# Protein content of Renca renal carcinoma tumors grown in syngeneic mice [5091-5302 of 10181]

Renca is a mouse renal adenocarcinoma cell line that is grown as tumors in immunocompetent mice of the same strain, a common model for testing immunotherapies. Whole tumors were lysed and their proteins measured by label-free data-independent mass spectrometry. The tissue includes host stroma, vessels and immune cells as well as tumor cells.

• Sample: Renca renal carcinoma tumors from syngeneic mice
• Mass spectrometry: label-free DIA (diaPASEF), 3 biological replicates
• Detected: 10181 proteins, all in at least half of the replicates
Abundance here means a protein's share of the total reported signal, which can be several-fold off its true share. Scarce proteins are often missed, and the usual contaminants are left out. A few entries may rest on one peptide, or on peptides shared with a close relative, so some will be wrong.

| rank | gene | share (ppm) | detected in |
| --- | --- | --- | --- |
| 5091 | Mettl6 | 14 | 3/3 |
| 5092 | Rps6kb1 | 14 | 3/3 |
| 5093 | Ogn | 14 | 3/3 |
| 5094 | Ccdc9 | 14 | 3/3 |
| 5095 | Cep170b | 14 | 3/3 |
| 5096 | Gtpbp8 | 14 | 3/3 |
| 5097 | Tsku | 14 | 3/3 |
| 5098 | Cyb561a3 | 14 | 3/3 |
| 5099 | Ppfia3 | 14 | 3/3 |
| 5100 | Tsnax | 14 | 3/3 |
| 5101 | Kifbp | 14 | 3/3 |
| 5102 | Nr2c2ap | 14 | 3/3 |
| 5103 | Svil | 14 | 3/3 |
| 5104 | Acot4 | 14 | 3/3 |
| 5105 | Dock5 | 14 | 3/3 |
| 5106 | Atraid | 14 | 3/3 |
| 5107 | Kdm3b | 14 | 3/3 |
| 5108 | Lrrc14 | 14 | 3/3 |
| 5109 | Pacc1 | 14 | 3/3 |
| 5110 | Tnfaip8 | 14 | 3/3 |
| 5111 | Mfsd3 | 14 | 3/3 |
| 5112 | Rnaset2a/Rnaset2b | 14 | 3/3 |
| 5113 | Arl6ip6 | 14 | 3/3 |
| 5114 | Spns1 | 14 | 3/3 |
| 5115 | Akap8l | 14 | 3/3 |
| 5116 | Pex13 | 14 | 3/3 |
| 5117 | Znf592 | 14 | 3/3 |
| 5118 | Col5a1 | 14 | 3/3 |
| 5119 | Arhgap5 | 14 | 3/3 |
| 5120 | Pnpla7 | 14 | 3/3 |
| 5121 | Entpd6 | 14 | 3/3 |
| 5122 | Phkb | 14 | 3/3 |
| 5123 | Nol7 | 14 | 3/3 |
| 5124 | Clec6a | 14 | 3/3 |
| 5125 | Limd2 | 14 | 3/3 |
| 5126 | Galnt10 | 14 | 3/3 |
| 5127 | Hmgb3 | 14 | 3/3 |
| 5128 | Ercc6l | 14 | 3/3 |
| 5129 | Rhag | 14 | 3/3 |
| 5130 | Vrk3 | 14 | 3/3 |
| 5131 | Adck5 | 14 | 3/3 |
| 5132 | Ppp6r2 | 14 | 3/3 |
| 5133 | Cln5 | 14 | 3/3 |
| 5134 | Kat7 | 14 | 3/3 |
| 5135 | Gins4 | 14 | 3/3 |
| 5136 | Noa1 | 14 | 3/3 |
| 5137 | Scamp5 | 14 | 3/3 |
| 5138 | Pold3 | 14 | 3/3 |
| 5139 | Vcpkmt | 14 | 3/3 |
| 5140 | Uqcc3 | 14 | 3/3 |
| 5141 | Lox | 14 | 3/3 |
| 5142 | Ahsa2 | 14 | 3/3 |
| 5143 | Rgp1 | 14 | 3/3 |
| 5144 | Abhd13 | 14 | 3/3 |
| 5145 | Dock6 | 14 | 3/3 |
| 5146 | Golga3 | 14 | 3/3 |
| 5147 | Spout1 | 14 | 3/3 |
| 5148 | Golga1 | 14 | 3/3 |
| 5149 | Shcbp1 | 14 | 3/3 |
| 5150 | Wac | 14 | 3/3 |
| 5151 | Nhsl3 | 14 | 3/3 |
| 5152 | Rbbp6 | 14 | 3/3 |
| 5153 | Ppp1r12c | 14 | 3/3 |
| 5154 | Crbn | 14 | 3/3 |
| 5155 | Tmem41a | 14 | 3/3 |
| 5156 | Ythdf1 | 14 | 3/3 |
| 5157 | Ankle2 | 14 | 3/3 |
| 5158 | Pik3ca | 14 | 3/3 |
| 5159 | Pdk3 | 14 | 3/3 |
| 5160 | Psmg4 | 14 | 3/3 |
| 5161 | Tmf1 | 14 | 3/3 |
| 5162 | Zc3h13 | 14 | 3/3 |
| 5163 | Fpr2 | 14 | 3/3 |
| 5164 | Wdr13 | 14 | 3/3 |
| 5165 | Tcof1 | 14 | 3/3 |
| 5166 | Sfr1 | 14 | 3/3 |
| 5167 | Ly6c1 | 14 | 3/3 |
| 5168 | Ankrd13a | 14 | 3/3 |
| 5169 | Casp12 | 14 | 3/3 |
| 5170 | Mob2 | 14 | 3/3 |
| 5171 | Tmem154 | 14 | 3/3 |
| 5172 | Plk1 | 14 | 3/3 |
| 5173 | Synpo | 14 | 3/3 |
| 5174 | Rasa4 | 14 | 3/3 |
| 5175 | Cdkn2aipnl | 14 | 3/3 |
| 5176 | Rlig1 | 14 | 3/3 |
| 5177 | Rassf6 | 13 | 3/3 |
| 5178 | Sspn | 13 | 2/3 |
| 5179 | Itgax | 13 | 3/3 |
| 5180 | Fv4 | 13 | 3/3 |
| 5181 | Polr3f | 13 | 3/3 |
| 5182 | Tpst2 | 13 | 3/3 |
| 5183 | Itprid2 | 13 | 3/3 |
| 5184 | Taok2 | 13 | 3/3 |
| 5185 | Sdhaf3 | 13 | 3/3 |
| 5186 | C1d | 13 | 3/3 |
| 5187 | Tep1 | 13 | 3/3 |
| 5188 | Wdr45 | 13 | 3/3 |
| 5189 | Q3TQI7 | 13 | 3/3 |
| 5190 | Vipas39 | 13 | 3/3 |
| 5191 | Dda1 | 13 | 3/3 |
| 5192 | Ap5m1 | 13 | 3/3 |
| 5193 | Slc12a6 | 13 | 3/3 |
| 5194 | LRWD1 | 13 | 3/3 |
| 5195 | Pik3r2 | 13 | 3/3 |
| 5196 | Ppil2 | 13 | 3/3 |
| 5197 | Ggps1 | 13 | 3/3 |
| 5198 | Gpatch11 | 13 | 3/3 |
| 5199 | Flvcr1 | 13 | 3/3 |
| 5200 | Rad1 | 13 | 3/3 |
| 5201 | Orc4 | 13 | 3/3 |
| 5202 | Marcksl1 | 13 | 3/3 |
| 5203 | Ankrd52 | 13 | 3/3 |
| 5204 | Lamb3 | 13 | 3/3 |
| 5205 | Plxna3 | 13 | 3/3 |
| 5206 | Sde2 | 13 | 3/3 |
| 5207 | Ctu1 | 13 | 3/3 |
| 5208 | Mrm3 | 13 | 3/3 |
| 5209 | Vrk2 | 13 | 3/3 |
| 5210 | Ccdc186 | 13 | 3/3 |
| 5211 | Haus4 | 13 | 3/3 |
| 5212 | Bcl10 | 13 | 3/3 |
| 5213 | Col15a1 | 13 | 3/3 |
| 5214 | Fig4 | 13 | 3/3 |
| 5215 | Cdr2l | 13 | 3/3 |
| 5216 | Timeless | 13 | 3/3 |
| 5217 | Dpcd | 13 | 3/3 |
| 5218 | Sos1 | 13 | 3/3 |
| 5219 | Trip6 | 13 | 3/3 |
| 5220 | Clk4 | 13 | 3/3 |
| 5221 | Sclt1 | 13 | 3/3 |
| 5222 | Jchain | 13 | 3/3 |
| 5223 | Vps33b | 13 | 3/3 |
| 5224 | Socs7 | 13 | 3/3 |
| 5225 | Cox7a1 | 13 | 3/3 |
| 5226 | Lsm14a | 13 | 3/3 |
| 5227 | Nol9 | 13 | 3/3 |
| 5228 | Mmab | 13 | 3/3 |
| 5229 | Lilrb4a | 13 | 3/3 |
| 5230 | Mecp2 | 13 | 3/3 |
| 5231 | Med23 | 13 | 3/3 |
| 5232 | Pafah2 | 13 | 3/3 |
| 5233 | Znhit2 | 13 | 3/3 |
| 5234 | Stat5a | 13 | 3/3 |
| 5235 | Telo2 | 13 | 3/3 |
| 5236 | Xylt2 | 13 | 3/3 |
| 5237 | Pip5k1c | 13 | 3/3 |
| 5238 | Stau2 | 13 | 3/3 |
| 5239 | Cep131 | 13 | 3/3 |
| 5240 | Atg4a | 13 | 3/3 |
| 5241 | Znrd2 | 13 | 3/3 |
| 5242 | Ccdc43 | 13 | 3/3 |
| 5243 | Gga3 | 13 | 3/3 |
| 5244 | Tyms | 13 | 3/3 |
| 5245 | Stxbp5 | 13 | 3/3 |
| 5246 | Kcnab1 | 13 | 3/3 |
| 5247 | Mcl1 | 13 | 3/3 |
| 5248 | Ms4a6b | 13 | 3/3 |
| 5249 | Fpgs | 13 | 3/3 |
| 5250 | R3hdm4 | 13 | 3/3 |
| 5251 | C8a | 13 | 3/3 |
| 5252 | Pip5k1a | 13 | 3/3 |
| 5253 | D2hgdh | 13 | 3/3 |
| 5254 | Ccdc50 | 13 | 3/3 |
| 5255 | Cd9 | 13 | 3/3 |
| 5256 | Mterf3 | 13 | 3/3 |
| 5257 | Pygl | 13 | 3/3 |
| 5258 | Gmeb2 | 13 | 3/3 |
| 5259 | Utp25 | 13 | 3/3 |
| 5260 | Ap4m1 | 13 | 3/3 |
| 5261 | Snx30 | 13 | 3/3 |
| 5262 | H2-Q10 | 13 | 3/3 |
| 5263 | Foxred1 | 13 | 3/3 |
| 5264 | Rcbtb1 | 13 | 3/3 |
| 5265 | Reep1 | 13 | 3/3 |
| 5266 | Smndc1 | 13 | 3/3 |
| 5267 | Stx16 | 13 | 3/3 |
| 5268 | Smarcd1 | 13 | 3/3 |
| 5269 | Adamts1 | 13 | 3/3 |
| 5270 | Chrac1 | 13 | 3/3 |
| 5271 | Ctdspl2 | 13 | 3/3 |
| 5272 | Sft2d3 | 13 | 3/3 |
| 5273 | Cdk5rap1 | 13 | 3/3 |
| 5274 | Scd1 | 13 | 3/3 |
| 5275 | Atxn2 | 13 | 3/3 |
| 5276 | Gins3 | 13 | 3/3 |
| 5277 | Tnfaip8l2 | 13 | 3/3 |
| 5278 | Ttf2 | 13 | 3/3 |
| 5279 | Naprt | 13 | 3/3 |
| 5280 | Pdpk1 | 13 | 3/3 |
| 5281 | Ndst1 | 13 | 3/3 |
| 5282 | Yrdc | 13 | 3/3 |
| 5283 | Gins1 | 13 | 3/3 |
| 5284 | Mapk9 | 13 | 3/3 |
| 5285 | Ddah1 | 13 | 3/3 |
| 5286 | Ablim1 | 13 | 3/3 |
| 5287 | Pecam1 | 13 | 3/3 |
| 5288 | Ccdc97 | 13 | 3/3 |
| 5289 | Wbp4 | 13 | 3/3 |
| 5290 | Slfn1 | 13 | 3/3 |
| 5291 | Fbxo30 | 13 | 3/3 |
| 5292 | Mcemp1 | 13 | 3/3 |
| 5293 | Kctd1 | 13 | 3/3 |
| 5294 | Wdr81 | 13 | 3/3 |
| 5295 | Fbxo3 | 13 | 3/3 |
| 5296 | Tmem53 | 13 | 3/3 |
| 5297 | Steap4 | 13 | 3/3 |
| 5298 | Kdm2a | 13 | 3/3 |
| 5299 | Atxn3 | 13 | 3/3 |
| 5300 | Tango2 | 13 | 3/3 |
| 5301 | Cdkn1b | 13 | 3/3 |
| 5302 | Cks1b | 13 | 3/3 |